## Septin11 Septin-11, Mus musculus (entries 1 to 246 of 492)

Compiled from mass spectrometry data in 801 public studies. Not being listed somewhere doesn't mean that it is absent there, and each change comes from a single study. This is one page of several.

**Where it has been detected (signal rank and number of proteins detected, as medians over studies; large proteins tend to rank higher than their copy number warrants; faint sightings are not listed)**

* podocytes [no. 120 of 5500 (2 studies)]
* calvarial osteoblasts [no. 110 of 4800 (1 study)]
* mesangial cells [no. 100 of 3500 (1 study)]
* cultured hippocampal neurons [no. 150 of 4400 (1 study)]
* liver endothelial cells [no. 150 of 4100 (1 study)]
* peritoneal mast cells [no. 160 of 4700 (1 study)]
* glomerular endothelial cells [no. 150 of 4000 (1 study)]
* hippocampal graft (Homo sapiens with Mus musculus) [no. 240 of 7600 (1 study)]
* natural killer cells [no. 200 of 4600 (1 study)]
* frontal cortex [no. 200 of 4200 (3 studies, 130 to 240)]
* kidney glomerulus [no. 290 of 8800 (1 study)]
* midbrain [no. 230 of 5100 (1 study)]
* tenocytes [no. 260 of 6200 (1 study)]
* glomeruli [no. 340 of 9700 (1 study)]
* striatum [no. 240 of 4700 (11 studies, middle half 190 to 280)]
* bone marrow inflammatory monocytes [no. 290 of 6700 (1 study)]
* pericytes [no. 260 of 5000 (1 study)]
* motor cortex [no. 170 of 2100 (1 study)]
* corpus callosum [no. 280 of 5100 (2 studies, 180 to 380)]
* lung fibroblasts [no. 340 of 7100 (1 study)]
* small cell lung cancer cells [no. 320 of 5700 (1 study)]
* somites [no. 370 of 7500 (1 study)]
* cerebellum [no. 260 of 3500 (12 studies, middle half 240 to 360)]
* posterior presomitic mesoderm [no. 380 of 7400 (1 study)]
* brain [no. 290 of 4400 (42 studies, middle half 230 to 480)]
* liver sinusoidal endothelial cells [no. 360 of 6500 (1 study)]
* cortico-hippocampal neurons [no. 280 of 3800 (1 study)]
* MPC3 cells [no. 230 of 2500 (1 study)]
* mixed forebrain culture [no. 260 of 3300 (1 study)]
* forebrain [no. 320 of 4700 (2 studies, 160 to 480)]
* neural progenitor cells [no. 230 of 2400 (3 studies, 140 to 820)]
* cortex [no. 240 of 2500 (5 studies, 130 to 350)]
* cerebral cortex [no. 310 of 4400 (16 studies, middle half 240 to 410)]
* anterior presomitic mesoderm [no. 410 of 7500 (1 study)]
* LM3 cells [no. 370 of 5800 (1 study)]
* mast cells [no. 400 of 6600 (1 study)]
* cortical thymic epithelial cells [no. 270 of 2900 (1 study)]
* embryonic fibroblasts [no. 340 of 4700 (25 studies, middle half 250 to 440)]
* γδT17 cells [no. 390 of 6100 (1 study)]
* peritoneal exudate cells [no. 350 of 4700 (1 study)]
* peritoneal macrophages [no. 420 of 6800 (1 study)]
* CD8+ T cells [no. 400 of 6100 (14 studies, middle half 350 to 820)]
* head [no. 390 of 5800 (1 study)]
* suprachiasmatic nucleus [no. 200 of 1500 (1 study)]
* glomerulus [no. 340 of 4200 (5 studies, 260 to 620)]
* hippocampal neurons [no. 450 of 7300 (2 studies, 190 to 710)]
* brain endothelial cells [no. 290 of 3100 (7 studies, 150 to 1100)]
* C2C12 cells [no. 420 of 6100 (2 studies, 400 to 430)]
* activated T cells [no. 260 of 2300 (1 study)]
* lung endothelial cells [no. 160 of 900 (1 study)]
* sciatic nerve [no. 340 of 3900 (4 studies, 240 to 510)]
* GT1-7 cells [no. 340 of 3700 (1 study)]
* periodontal ligament [no. 130 of 500 (1 study)]
* skeletal muscle endothelial cells [no. 160 of 810 (1 study)]
* peripheral nerve [no. 310 of 2900 (1 study)]
* medial prefrontal cortex [no. 280 of 2400 (1 study)]
* kidney medullary cells [no. 380 of 4200 (1 study)]
* pluripotent stem cells [no. 490 of 7000 (1 study)]
* cortical cultures (Mus musculus with Human alphaherpesvirus 1) [no. 370 of 4100 (1 study)]
* cortical cultures [no. 300 of 2700 (2 studies, 240 to 370)]
* CLU177 cells [no. 380 of 4100 (1 study)]
* circle of Willis [no. 380 of 4000 (1 study)]
* thymus [no. 530 of 7800 (3 studies, 490 to 1500)]
* Pfa1 embryonic fibroblasts [no. 260 of 1900 (1 study)]
* fibroblasts [no. 480 of 6400 (2 studies, 410 to 560)]
* heart endothelial cells [no. 180 of 820 (1 study)]
* TtT/GF cells [no. 270 of 2000 (1 study)]
* cochlea [no. 220 of 1300 (1 study)]
* tail tendon [no. 300 of 2300 (1 study)]
* hippocampus [no. 400 of 4100 (47 studies, middle half 240 to 610)]
* embryonic cerebral cortex [no. 490 of 6200 (2 studies, 430 to 560)]
* cortical neurons (Mus musculus with West Nile virus) [no. 440 of 4800 (1 study)]
* hypothalamus [no. 380 of 3600 (8 studies, middle half 240 to 470)]
* ML-1 cells [no. 540 of 7000 (1 study)]
* T-cell blasts [no. 420 of 4100 (1 study)]
* prefrontal cortex [no. 500 of 5600 (4 studies, 220 to 740)]
* neocortex [no. 480 of 5100 (1 study)]
* Purkinje cells [no. 340 of 2600 (1 study)]
* cytotoxic T cells [no. 540 of 6600 (5 studies, 270 to 580)]
* dentate gyrus [no. 460 of 4700 (1 study)]
* lung [no. 480 of 5000 (21 studies, middle half 380 to 680)]
* neuroblastoma tumor [no. 610 of 8200 (2 studies, 370 to 860)]
* spleen T cells [no. 390 of 3300 (1 study)]
* cortical neurons [no. 490 of 5200 (8 studies, middle half 420 to 560)]
* blood myeloid cells [no. 520 of 6000 (1 study)]
* thoracic aorta [no. 610 of 7900 (1 study)]
* iKras PDAC cells [no. 490 of 5100 (1 study)]
* lung tumor-derived cells [no. 290 of 1800 (1 study)]
* Pfa1 cells [no. 440 of 4100 (1 study)]
* reprogrammed hepatocytes [no. 430 of 3800 (1 study)]
* large intestine [no. 600 of 7300 (1 study)]
* NCU10K cells [no. 420 of 3600 (1 study)]
* neural stem cells [no. 420 of 3600 (4 studies, 250 to 800)]
* NIH-3T3 cells [no. 460 of 4300 (9 studies, middle half 410 to 530)]
* stomach [no. 630 of 7700 (3 studies, 600 to 900)]
* blood progenitor cells [no. 660 of 8300 (1 study)]
* kidney abscess (Mus musculus with Staphylococcus aureus) [no. 340 of 2100 (1 study)]
* 3T3-L1 adipocytes [no. 400 of 3000 (1 study)]
* ovary [no. 610 of 6900 (2 studies, 440 to 790)]
* mIMCD-3 cells [no. 530 of 5100 (2 studies, 370 to 690)]
* cardiac endothelial cells [no. 350 of 2100 (1 study)]
* Ba/F3 cells [no. 540 of 4900 (3 studies, 470 to 760)]
* osteoclasts [no. 460 of 3400 (1 study)]
* lymph node fibroblastic reticular cells [no. 410 of 2800 (1 study)]
* muscle satellite cells [no. 410 of 2700 (1 study)]
* diaphragm [no. 630 of 6100 (1 study)]
* colon (Mus musculus with Citrobacter rodentium) [no. 550 of 4700 (1 study)]
* caudate putamen [no. 310 of 1500 (1 study)]
* brainstem [no. 570 of 5000 (2 studies, 160 to 980)]
* liver-recruited macrophages [no. 550 of 4600 (1 study)]
* skin fibroblasts [no. 600 of 5400 (1 study)]
* primary myoblasts [no. 580 of 5000 (2 studies, 430 to 730)]
* retina [no. 500 of 3800 (14 studies, middle half 430 to 680)]
* gonadal white adipocytes [no. 720 of 7600 (1 study)]
* back skin [no. 500 of 3600 (1 study)]
* IMG microglial cells [no. 740 of 7700 (2 studies, 600 to 870)]
* spinal cord stem cell cultures [no. 590 of 4900 (1 study)]
* muscle stem cells [no. 640 of 5900 (2 studies, 510 to 780)]
* alveolar macrophages [no. 530 of 4000 (1 study)]
* lung adenocarcinoma cells [no. 640 of 5500 (1 study)]
* nucleus accumbens [no. 350 of 1700 (4 studies, 220 to 610)]
* spinal cord neural stem cells [no. 640 of 5400 (1 study)]
* activated splenocytes [no. 620 of 5000 (1 study)]
* primary neurons [no. 630 of 5000 (2 studies, 380 to 870)]
* bEnd.3 cells [no. 650 of 5300 (2 studies, 640 to 660)]
* mammary tumor cells [no. 470 of 2700 (1 study)]
* ileum [no. 560 of 3800 (2 studies, 280 to 840)]
* olfactory bulb [no. 570 of 3600 (3 studies, 160 to 690)]
* gonadal adipose tissue [no. 770 of 6400 (1 study)]
* small intestine [no. 740 of 6000 (2 studies, 440 to 1000)]
* MutuDC cells [no. 770 of 6400 (1 study)]
* pancreatic ductal adenocarcinoma xenograft (Homo sapiens with Mus musculus) [no. 510 of 2800 (1 study)]
* MEF cells [no. 700 of 5100 (1 study)]
* medial forebrain bundle [no. 380 of 1500 (1 study)]
* skin [no. 730 of 5400 (2 studies, 650 to 800)]
* abscess interface (Mus musculus with Staphylococcus aureus) [no. 460 of 2200 (1 study)]
* AML12 cells [no. 620 of 3900 (2 studies, 610 to 620)]
* nucleus pulposus [no. 650 of 4300 (1 study)]
* B cells [no. 790 of 6000 (3 studies, 520 to 880)]
* RIL-175 cells [no. 450 of 1900 (1 study)]
* spleen [no. 830 of 6600 (11 studies, middle half 580 to 1100)]
* lung tumor [no. 730 of 5000 (2 studies, 350 to 1100)]
* adipose tissue [no. 840 of 6500 (1 study)]
* ventral mesencephalon [no. 400 of 1500 (1 study)]
* embryonic stem cells [no. 740 of 4900 (24 studies, middle half 600 to 1000)]
* Th2 cells [no. 900 of 7200 (2 studies, 750 to 1000)]
* preosteoclasts [no. 800 of 5600 (1 study)]
* pancreatic cancer organoids [no. 770 of 5100 (1 study)]
* bone marrow monocytes [no. 690 of 4100 (1 study)]
* blood basophils [no. 660 of 3700 (1 study)]
* bone marrow [no. 720 of 4400 (4 studies, 500 to 2000)]
* gastruloids [no. 790 of 5000 (1 study)]
* RAW264.7 cells (Mus musculus with Streptococcus suis) [no. 590 of 2800 (1 study)]
* pre-B cells [no. 630 of 3000 (2 studies, 600 to 650)]
* spinal cord [no. 660 of 3300 (5 studies, 190 to 1900)]
* C2C12 myoblasts [no. 480 of 1700 (1 study)]
* epididymal white adipose tissue [no. 800 of 4600 (4 studies, 600 to 1100)]
* T cells [no. 840 of 5100 (4 studies, 450 to 1900)]
* subcutaneous white adipose tissue [no. 910 of 5900 (2 studies, 710 to 1100)]
* muscle-tendon junction [no. 700 of 3400 (1 study)]
* LLC cells [no. 890 of 5500 (1 study)]
* Hoxb8-derived macrophages [no. 790 of 4300 (1 study)]
* cecum [no. 800 of 4200 (1 study)]
* cardiac outflow tract [no. 970 of 6200 (1 study)]
* hippocampal CA pyramidal cell layer [no. 750 of 3800 (1 study)]
* Th17 cells [no. 840 of 4600 (2 studies, 790 to 890)]
* pancreatic beta cells [no. 650 of 2700 (2 studies, 250 to 1000)]
* tendon [no. 680 of 3000 (2 studies, 670 to 680)]
* astrocytes [no. 1000 of 6800 (2 studies, 570 to 1500)]
* hematopoietic progenitor cells [no. 1000 of 6600 (1 study)]
* CD4+ T cells [no. 1000 of 6600 (8 studies, middle half 690 to 1400)]
* superior mesenteric artery [no. 640 of 2400 (1 study)]
* spermatogonia [no. 1000 of 5900 (2 studies, 690 to 1300)]
* kidney cortex [no. 550 of 1800 (1 study)]
* E0771 cells [no. 1000 of 6000 (1 study)]
* visceral adipose tissue [no. 1000 of 6300 (2 studies, 1000 to 1100)]
* bone marrow-derived macrophages [no. 860 of 4300 (12 studies, middle half 720 to 1300)]
* pancreatic epithelial cells [no. 970 of 5400 (1 study)]
* EpH4 cells [no. 560 of 1800 (1 study)]
* retinal progenitor cells [no. 920 of 4700 (1 study)]
* BV-2 cells [no. 1000 of 6000 (5 studies, 310 to 1300)]
* back skin dermis [no. 580 of 1900 (1 study)]
* immortalized macrophages [no. 790 of 3400 (2 studies, 630 to 940)]
* spinal cord macrophages [no. 1200 of 8400 (1 study)]
* cerebral microvessels [no. 650 of 2300 (1 study)]
* bone marrow pro/pre-B cells [no. 880 of 4200 (1 study)]
* right atrium [no. 1000 of 5500 (2 studies, 940 to 1100)]
* activated B cells [no. 1200 of 7800 (2 studies, 650 to 1800)]
* pancreatic cancer cells [no. 1100 of 7100 (1 study)]
* forepaw [no. 800 of 3500 (1 study)]
* immortalized bone marrow-derived macrophages [no. 920 of 4400 (5 studies, 520 to 2100)]
* naive CD4+ T cells [no. 860 of 3800 (3 studies, 660 to 1400)]
* spleen B cells [no. 1100 of 5900 (2 studies, 670 to 1500)]
* activated CD4+ T cells [no. 960 of 4600 (2 studies, 870 to 1000)]
* bone marrow-derived macrophages (Mus musculus with Mycobacterium avium) [no. 660 of 2100 (1 study)]
* neural retina [no. 1100 of 6200 (2 studies, 690 to 1600)]
* proximal colon [no. 1100 of 5900 (1 study)]
* inhibitory forebrain neurons [no. 870 of 3800 (1 study)]
* kidney [no. 1000 of 5100 (22 studies, middle half 850 to 1300)]
* Hoxb8 progenitor cells [no. 980 of 4800 (1 study)]
* C2C12 myotubes [no. 880 of 3800 (3 studies, 640 to 1300)]
* RAW264.7 cells [no. 1000 of 4900 (5 studies, 760 to 1600)]
* distal colon [no. 1100 of 6000 (1 study)]
* B16 cells [no. 1100 of 5600 (1 study)]
* dentate gyrus granule cell layer [no. 890 of 3700 (1 study)]
* subcutaneous adipose tissue [no. 1100 of 6200 (2 studies, 1100 to 1200)]
* bone marrow-derived dendritic cells (Mus musculus with Murine coronavirus) [no. 750 of 2600 (1 study)]
* granulosa cells [no. 840 of 3200 (1 study)]
* macrophages [no. 1100 of 5500 (2 studies, 1000 to 1200)]
* splenic red pulp macrophages [no. 1200 of 6400 (1 study)]
* hippocampal slice culture [no. 630 of 1800 (1 study)]
* cancer-associated fibroblasts [no. 1100 of 5500 (1 study)]
* ear dermis [no. 670 of 2000 (1 study)]
* pancreas [no. 1300 of 7400 (2 studies, 1100 to 1500)]
* bone marrow-derived dendritic cells [no. 810 of 2900 (2 studies, 800 to 820)]
* cortical GFP-negative cells [no. 960 of 3900 (2 studies, 830 to 1100)]
* naive CD8+ T cells [no. 1100 of 4700 (2 studies, 680 to 1400)]
* Neuro-2a cells [no. 1100 of 5200 (4 studies, 740 to 1400)]
* pancreatic islets [no. 1200 of 5900 (5 studies, 930 to 1900)]
* thalamus [no. 1100 of 5200 (2 studies, 300 to 2000)]
* pulmonary artery smooth muscle cells [no. 740 of 2200 (1 study)]
* cerebrospinal fluid [no. 840 of 2800 (1 study)]
* type II pneumocytes [no. 650 of 1600 (1 study)]
* right ventricle [no. 1200 of 4900 (3 studies, 870 to 1300)]
* intestine [no. 1300 of 6000 (4 studies, 1000 to 1500)]
* AML cells [no. 1200 of 5600 (1 study)]
* intestinal epithelial cells [no. 1400 of 7300 (1 study)]
* intestinal organoids [no. 1100 of 4600 (3 studies, 1100 to 3000)]
* jejunum [no. 1200 of 5400 (3 studies, 1100 to 1600)]
* colon [no. 990 of 3400 (11 studies, middle half 900 to 1100)]
* blastocyst [no. 1100 of 4400 (3 studies, 790 to 2400)]
* Hepa 1-6 cells [no. 1500 of 7800 (1 study)]
* aorta [no. 1100 of 4000 (4 studies, 970 to 1200)]
* middle cerebral artery [no. 560 of 1100 (1 study)]
* cultured microglia [no. 1400 of 7000 (1 study)]
* left atrium [no. 1200 of 5300 (2 studies, 1200 to 1300)]
* full-grown oocytes [no. 970 of 3200 (2 studies, 860 to 1100)]
* Hoxb8-FL cells [no. 880 of 2600 (1 study)]
* leukemia stem cells [no. 1300 of 6100 (2 studies, 660 to 2000)]
* brown adipose tissue [no. 1100 of 4300 (7 studies, 360 to 1900)]
* kidney tubules [no. 1400 of 6100 (2 studies, 1300 to 1400)]
* bone marrow neutrophils [no. 1100 of 4000 (3 studies, 1100 to 1300)]
* oocytes [no. 960 of 2800 (6 studies, 100 to 3200)]
* marginal zone B cells [no. 1300 of 4900 (1 study)]
* splenic marginal zone B cells [no. 1300 of 4900 (1 study)]
* CGR8 cells [no. 1400 of 6000 (1 study)]